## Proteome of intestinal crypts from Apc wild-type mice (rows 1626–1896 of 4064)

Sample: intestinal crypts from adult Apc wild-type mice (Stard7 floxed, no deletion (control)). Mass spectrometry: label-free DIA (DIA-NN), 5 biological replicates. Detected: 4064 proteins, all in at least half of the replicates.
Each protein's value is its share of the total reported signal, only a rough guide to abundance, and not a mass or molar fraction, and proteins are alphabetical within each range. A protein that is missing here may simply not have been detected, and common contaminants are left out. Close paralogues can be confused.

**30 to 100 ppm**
gene,accession,name
1810065E05Rik,Q5NC41,RIKEN cDNA 1810065E05 gene
2900026A02Rik,A0A1B0GR85,RIKEN cDNA 2900026A02 gene
Abhd6,Q8R2Y0,Monoacylglycerol lipase ABHD6
Acad10,Q8K370,Acyl-CoA dehydrogenase family member 10
Acad9,Q8JZN5,"Complex I assembly factor ACAD9, mitochondrial"
Acat2,Q8CAY6,"Acetyl-CoA acetyltransferase, cytosolic"
Aco1,P28271,Cytoplasmic aconitate hydratase
Acot2,Q9QYR9,"Acyl-coenzyme A thioesterase 2, mitochondrial"
Acp5,Q05117,Tartrate-resistant acid phosphatase type 5
Acta1,P68134,"Actin, alpha skeletal muscle"
Actr3,Q99JY9,Actin-related protein 3
Actr3b/Actr3,Q641P0,Actin-related protein 3B
Adnp,Q9Z103,Activity-dependent neuroprotector homeobox protein
Ado,Q6PDY2,2-aminoethanethiol dioxygenase
Akap8l,Q9R0L7,A-kinase anchor protein 8-like
Aldh18a1,Q9Z110,Delta-1-pyrroline-5-carboxylate synthase
Aldh9a1,Q9JLJ2,4-trimethylaminobutyraldehyde dehydrogenase
Anks1a,P59672,Ankyrin repeat and SAM domain-containing protein 1A
Anp32a,O35381,Acidic leucine-rich nuclear phosphoprotein 32 family member A
Anp32b,Q9EST5,Acidic leucine-rich nuclear phosphoprotein 32 family member B
Anxa6,P14824,Annexin A6
Ap2a1,P17426,AP-2 complex subunit alpha-1
Apoo,Q9DCZ4,MICOS complex subunit Mic26
Arcn1,Q5XJY5,Coatomer subunit delta
Arfgap1,Q9EPJ9,ADP-ribosylation factor GTPase-activating protein 1
Arfip2,Q8K221,Arfaptin-2
Arg2,O08691,"Arginase-2, mitochondrial"
Arhgap1,Q5FWK3,Rho GTPase-activating protein 1
Arhgap12,Q8C0D4,Rho GTPase-activating protein 12
Arhgef16,Q3U5C8,Rho guanine nucleotide exchange factor 16
Asns,Q61024,Asparagine synthetase [glutamine-hydrolyzing]
Atp5if1,O35143,"ATPase inhibitor, mitochondrial"
Atp6v1h,Q8BVE3,V-type proton ATPase subunit H
Bcas2,Q9D287,Pre-mRNA-splicing factor SPF27
Bclaf1,Q8K019,Bcl-2-associated transcription factor 1
Bcr,Q6PAJ1,Breakpoint cluster region protein
Bles03,Q8VD62,UPF0696 protein C11orf68 homolog
Bnip1,Q6QD59,Vesicle transport protein SEC20
Brd2,Q7JJ13,Bromodomain-containing protein 2
Bysl,O54825,Bystin
Cad,B2RQC6,Multifunctional protein CAD
Capn5,O08688,Calpain-5
Carhsp1,Q9CR86,Calcium-regulated heat stable protein 1
Ccar2,Q8VDP4,Cell cycle and apoptosis regulator protein 2
Cct2,P80314,T-complex protein 1 subunit beta
Cda,P56389,Cytidine deaminase
Cdhr5,Q8VHF2,Cadherin-related family member 5
Celf1,P28659,CUGBP Elav-like family member 1
Cers2,Q924Z4,Ceramide synthase 2
Chmp4b,Q9D8B3,Charged multivesicular body protein 4b
Cirbp,P60824,Cold-inducible RNA-binding protein
Cldn3,Q9Z0G9,Claudin-3
Cpne1,Q8C166,Copine-1
Crkl,P47941,Crk-like protein
Ctse,P70269,Cathepsin E
Cux1,P53564,Homeobox protein cut-like 1
Cwc15,Q9JHS9,Spliceosome-associated protein CWC15 homolog
Cx3cl1,O35188,Fractalkine
D630039A03Rik,Q8K0M7,RIKEN cDNA D630039A03 gene
Dab2ip,Q3UHC7,Disabled homolog 2-interacting protein
Ddx23,D3Z0M9,RNA helicase
Denr,Q9CQJ6,Density-regulated protein
Deptor,Q570Y9,DEP domain-containing mTOR-interacting protein
Derpc,P0CG14,Decreased expression in renal and prostate cancer protein
Dglucy,Q8BH86,"D-glutamate cyclase, mitochondrial"
Dhodh,O35435,"Dihydroorotate dehydrogenase (quinone), mitochondrial"
Diaph1,O08808,Protein diaphanous homolog 1
Dlg3,P70175,Disks large homolog 3
Dnajc19,Q9CQV7,Mitochondrial import inner membrane translocase subunit TIM14
Dnttip1,Q99LB0,Deoxynucleotidyltransferase terminal-interacting protein 1
Dsc2,P55292,Desmocollin-2
Dync1li2,Q6PDL0,Cytoplasmic dynein 1 light intermediate chain 2
Ebna1bp2,Q9D903,Probable rRNA-processing protein EBP2
Ehd4,Q9EQP2,EH domain-containing protein 4
Eif1ax,Q8BMJ3,"Eukaryotic translation initiation factor 1A, X-chromosomal"
Eif6,O55135,Eukaryotic translation initiation factor 6
Elapor1,A2AFS3,Endosome/lysosome-associated apoptosis and autophagy regulator 1
Elf1,Q60775,ETS-related transcription factor Elf-1
Emc2,Q9CRD2,ER membrane protein complex subunit 2
Eno3,P21550,Beta-enolase
Eps8,Q08509,Epidermal growth factor receptor kinase substrate 8
Espn,Q9ET47,Espin
Esyt2,Q3TZZ7,Extended synaptotagmin-2
Etf1,Q8BWY3,Eukaryotic peptide chain release factor subunit 1
Fam3a,Q9D8T0,Protein FAM3A
Fam83b,Q0VBM2,Protein FAM83B
Farsb,Q9WUA2,Phenylalanine--tRNA ligase beta subunit
Fen1,P39749,Flap endonuclease 1
Fip1l1,Q9D824,Pre-mRNA 3'-end-processing factor FIP1
Fkbp15,Q6P9Q6,FK506-binding protein 15
Fkbp3,Q62446,Peptidyl-prolyl cis-trans isomerase FKBP3
Fkbp5,Q64378,Peptidyl-prolyl cis-trans isomerase FKBP5
Flii,Q9JJ28,Protein flightless-1 homolog
Fth1,P09528,Ferritin heavy chain
Fut8,Q9WTS2,"Alpha-(1,6)-fucosyltransferase"
Fxr2,Q9WVR4,RNA-binding protein FXR2
G6pdx,Q00612,Glucose-6-phosphate 1-dehydrogenase X
Gak,Q99KY4,Cyclin-G-associated kinase
Galnt2,Q6PB93,Polypeptide N-acetylgalactosaminyltransferase 2
Gars1,Q9CZD3,Glycine--tRNA ligase
Gdi1/Gdi2,P50396,Rab GDP dissociation inhibitor alpha
Gdi2,Q61598,Rab GDP dissociation inhibitor beta
Git1,Q68FF6,ARF GTPase-activating protein GIT1
Gm55359,A0A2I3BQS8,"Predicted gene, 55359"
Gnai2,P08752,Guanine nucleotide-binding protein G(i) subunit alpha-2
Gpatch8,A2A6A1,G patch domain-containing protein 8
Gstt2/Gstt3,Q61133,Glutathione S-transferase theta-2
Gstt3,Q99L20,Glutathione S-transferase theta-3
Gtf2a1,Q99PM3,Transcription initiation factor IIA subunit 1
Hdac1/Hdac2,O09106,Histone deacetylase 1
Hdgfl2,Q3UMU9,Hepatoma-derived growth factor-related protein 2
Heatr1,G3X9B1,HEAT repeat-containing protein 1
Helb,Q6NVF4,DNA helicase B
Hmgb3,O54879,High mobility group protein B3
Hmgn5,Q9JL35,High mobility group nucleosome-binding domain-containing protein 5
Hook2,Q7TMK6,Protein Hook homolog 2
Hook3,Q8BUK6,Protein Hook homolog 3
Hras,Q61411,GTPase HRas
Hrg,Q9ESB3,Histidine-rich glycoprotein
Hscb,Q8K3A0,Iron-sulfur cluster co-chaperone protein HscB
Igf2r,Q07113,Cation-independent mannose-6-phosphate receptor
Igkv10-96,A0A140T8M1,Immunoglobulin kappa variable 10-96
Imp4,Q8VHZ7,U3 small nucleolar ribonucleoprotein protein IMP4
Inpp5j,P59644,"Phosphatidylinositol 4,5-bisphosphate 5-phosphatase A"
Inppl1,Q6P549,"Phosphatidylinositol 3,4,5-trisphosphate 5-phosphatase 2"
Ints12,Q9D168,Integrator complex subunit 12
Isca2,Q9DCB8,"Iron-sulfur cluster assembly 2 homolog, mitochondrial"
Itgb6,Q9Z0T9,Integrin beta-6
Itprid2,Q922B9,Protein ITPRID2
Jpt1,P97825,Jupiter microtubule associated homolog 1
Kbtbd11,Q8BNW9,Kelch repeat and BTB domain-containing protein 11
L2hgdh,Q91YP0,"L-2-hydroxyglutarate dehydrogenase, mitochondrial"
Lamb2,Q61292,Laminin subunit beta-2
Lamb3,Q61087,Laminin subunit beta-3
Larp4b,Q6A0A2,La-related protein 4B
Luc7l3,Q5SUF2,Luc7-like protein 3
Lzic,Q8K3C3,Protein LZIC
Mad1l1,Q9WTX8,Mitotic spindle assembly checkpoint protein MAD1
Mccc1,Q99MR8,"Methylcrotonoyl-CoA carboxylase subunit alpha, mitochondrial"
Mccc2,Q3ULD5,"Methylcrotonoyl-CoA carboxylase beta chain, mitochondrial"
Meaf6,Q2VPQ9,Chromatin modification-related protein MEAF6
Mecom,P14404,Histone-lysine N-methyltransferase MECOM
Mecp2,Q9Z2D6,Methyl-CpG-binding protein 2
Mgat3,Q10470,"Beta-1,4-mannosyl-glycoprotein 4-beta-N-acetylglucosaminyltransferase"
Mgat4a,Q812G0,"Alpha-1,3-mannosyl-glycoprotein 4-beta-N-acetylglucosaminyltransferase A"
Mgat4c,Q9D306,"Alpha-1,3-mannosyl-glycoprotein 4-beta-N-acetylglucosaminyltransferase C"
Mix23,Q8R3Q6,Protein MIX23
Mlph,Q91V27,Melanophilin
Mlycd,Q99J39,"Malonyl-CoA decarboxylase, mitochondrial"
Mprip,P97434,Myosin phosphatase Rho-interacting protein
Mptx1,Q8R1M8,Mucosal pentraxin
Mrpl4,Q9DCU6,Large ribosomal subunit protein uL4m
Mrpl40,Q9Z2Q5,Large ribosomal subunit protein mL40
Mrpl47,Q8K2Y7,Large ribosomal subunit protein uL29m
Mrps2,Q924T2,Small ribosomal subunit protein uS2m
Mrps26,Q80ZS3,Small ribosomal subunit protein mS26
Msrb2,Q78J03,"Methionine-R-sulfoxide reductase B2, mitochondrial"
Mta2,Q9R190,Metastasis-associated protein MTA2
Mthfd1l,Q3V3R1,"Monofunctional C1-tetrahydrofolate synthase, mitochondrial"
Myo1a,O88329,Unconventional myosin-Ia
Myo5b,P21271,Unconventional myosin-Vb
Myo7b,Q99MZ6,Unconventional myosin-VIIb
Nampt,Q99KQ4,Nicotinamide phosphoribosyltransferase
Ndufa1,O35683,NADH dehydrogenase [ubiquinone] 1 alpha subcomplex subunit 1
Ndufb5,Q9CQH3,"NADH dehydrogenase [ubiquinone] 1 beta subcomplex subunit 5, mitochondrial"
Ndufs7,Q9DC70,"NADH dehydrogenase [ubiquinone] iron-sulfur protein 7, mitochondrial"
Nelfe,P19426,Negative elongation factor E
Ngly1,Q9JI78,Peptide-N(4)-(N-acetyl-beta-glucosaminyl)asparagine amidase
Nherf2,Q9JHL1,Na(+)/H(+) exchange regulatory cofactor NHE-RF2
Nlrx1,Q3TL44,NLR family member X1
Nom1,Q3UFM5,Nucleolar MIF4G domain-containing protein 1
Nr3c1,P06537,Glucocorticoid receptor
Nucb2,P81117,Nucleobindin-2
Nudt5,Q9JKX6,ADP-sugar pyrophosphatase
Nup155,Q99P88,Nuclear pore complex protein Nup155
Nup35,Q8R4R6,Nucleoporin NUP35
Oas1a,P11928,2'-5'-oligoadenylate synthase 1A
Otc,P11725,"Ornithine transcarbamylase, mitochondrial"
Pam16,Q9CQV1,Mitochondrial import inner membrane translocase subunit TIM16
Pcm1,Q9R0L6,Pericentriolar material 1 protein
Pdhx,Q8BKZ9,"Pyruvate dehydrogenase protein X component, mitochondrial"
Pdlim2,Q8R1G6,PDZ and LIM domain protein 2
Pfas,Q5SUR0,Phosphoribosylformylglycinamidine synthase
Pfdn5,Q9WU28,Prefoldin subunit 5
Pgrmc2,Q80UU9,Membrane-associated progesterone receptor component 2
Pip4k2a,O70172,Phosphatidylinositol 5-phosphate 4-kinase type-2 alpha
Pisd,Q8BSF4,"Phosphatidylserine decarboxylase proenzyme, mitochondrial"
Plekhf2,Q91WB4,Pleckstrin homology domain-containing family F member 2
Pmvk,Q9D1G2,Phosphomevalonate kinase
Pon2,Q62086,Serum paraoxonase/arylesterase 2
Pon3,Q62087,Serum paraoxonase/lactonase 3
Ppl,Q9R269,Periplakin
Prpf40a,Q9R1C7,Pre-mRNA-processing factor 40 homolog A
Prrc2a,Q7TSC1,Protein PRRC2A
Psmc1,P62192,26S proteasome regulatory subunit 4
Psmd1,Q3TXS7,26S proteasome non-ATPase regulatory subunit 1
Psme2,P97372,Proteasome activator complex subunit 2
Pycr2,Q922Q4,Pyrroline-5-carboxylate reductase 2
Rad50,P70388,DNA repair protein RAD50
Rbm12,Q8R4X3,RNA-binding protein 12
Rbm5,Q91YE7,RNA-binding protein 5
Rcc1,Q8VE37,Regulator of chromosome condensation
Riox1,Q9JJF3,Ribosomal oxygenase 1
Ripk1,Q60855,Receptor-interacting serine/threonine-protein kinase 1
Rnf40,Q3U319,E3 ubiquitin-protein ligase BRE1B
Rock2,P70336,Rho-associated protein kinase 2
Rrs1,Q9CYH6,Ribosome biogenesis regulatory protein homolog
Rtn4,Q99P72,Reticulon-4
S100a13,P97352,Protein S100-A13
S100a14,Q9D2Q8,Protein S100-A14
Saa1,P05366,Serum amyloid A-1 protein
Samhd1,Q60710,Deoxynucleoside triphosphate triphosphohydrolase SAMHD1
Sarg,Q8BI29,Specifically androgen-regulated gene protein
Scfd1,Q8BRF7,Sec1 family domain-containing protein 1
Scrib,Q80U72,Protein scribble homolog
Sct,Q08535,Secretin
Sdf2l1,Q9ESP1,Stromal cell-derived factor 2-like protein 1
Sdhaf1,Q3U276,"Succinate dehydrogenase assembly factor 1, mitochondrial"
Selenoo,Q9DBC0,"Protein adenylyltransferase SelO, mitochondrial"
Septin7,O55131,Septin-7
Slc25a1,Q8JZU2,"Tricarboxylate transport protein, mitochondrial"
Slc26a2,Q62273,Sulfate transporter
Slc26a3,Q9WVC8,Chloride anion exchanger
Slc4a4,O88343,Electrogenic sodium bicarbonate cotransporter 1
Smarca2,Q6DIC0,SWI/SNF-related matrix-associated actin-dependent regulator of chromatin subfamily A member 2
Smarca4,Q3TKT4,SWI/SNF-related matrix-associated actin-dependent regulator of chromatin subfamily A member 4
Snx6,Q6P8X1,Sorting nexin-6
Sphk2,Q9JIA7,Sphingosine kinase 2
Sri,Q6P069,Sorcin
Srpk1,O70551,SRSF protein kinase 1
Stxbp3,Q60770,Syntaxin-binding protein 3
Suds3,Q8BR65,Sin3 histone deacetylase corepressor complex component SDS3
Sumo2/Sumo3,P61957,Small ubiquitin-related modifier 2
Sytl4,Q9R0Q1,Synaptotagmin-like protein 4
Taf15,Q8BQ46,TATA-box-binding protein-associated factor 15
Taf4,A0A2I3BPN6,TATA-box-binding protein-associated factor 4
Tax1bp1,Q3UKC1,Tax1-binding protein 1 homolog
Tbcb,Q9D1E6,Tubulin-folding cofactor B
Tecr,Q9CY27,Very-long-chain enoyl-CoA reductase
Thoc1,Q8R3N6,THO complex subunit 1
Timm29,Q8BGX2,Mitochondrial import inner membrane translocase subunit Tim29
Timm50,Q9D880,Mitochondrial import inner membrane translocase subunit TIM50
Tmed4,Q8R1V4,Transmembrane emp24 domain-containing protein 4
Tmprss4,Q8VCA5,Transmembrane protease serine 4
Tns1,E9Q0S6,Tensin-1
Tor1aip2,Q8BYU6,Torsin-1A-interacting protein 2
Tox4,Q8BU11,TOX high mobility group box family member 4
Tpp2,Q64514,Tripeptidyl-peptidase 2
Tsen34,Q8BMZ5,tRNA-splicing endonuclease subunit Sen34
Tspan13,Q9D8C2,Tetraspanin-13
Ttc39a,A2ACP1,Tetratricopeptide repeat protein 39A
Ttc9c,Q810A3,Tetratricopeptide repeat protein 9C
Tubg1/Tubg2,P83887,Tubulin gamma-1 chain
U2af1,Q9D883,Splicing factor U2AF 35 kDa subunit
Uba2,Q9Z1F9,SUMO-activating enzyme subunit 2
Ufl1,Q8CCJ3,E3 UFM1-protein ligase 1
Uqcc3,Q8K2T4,Ubiquinol-cytochrome-c reductase complex assembly factor 3
Ush1c,Q9ES64,Harmonin
Usp43,Q8BUM9,Ubiquitin carboxyl-terminal hydrolase 43
Utp14a,Q640M1,U3 small nucleolar RNA-associated protein 14 homolog A
Vps37c,Q8R105,Vacuolar protein sorting-associated protein 37C
Wasl,Q91YD9,Actin nucleation-promoting factor WASL
Wdfy3,Q6VNB8,WD repeat and FYVE domain-containing protein 3
Wiz,O88286,Protein Wiz
Wwox,Q91WL8,WW domain-containing oxidoreductase
Zdhhc5,Q8VDZ4,Palmitoyltransferase ZDHHC5
Zfp36l2/Zfp36l1,P23949,mRNA decay activator protein ZFP36L2
Zmynd8,A2A482,"Zinc finger, MYND-type-containing 8"
Znf326,O88291,DBIRD complex subunit ZNF326
Znf622,Q91VY9,Cytoplasmic 60S subunit biogenesis factor ZNF622
Znf638,Q61464,Zinc finger protein 638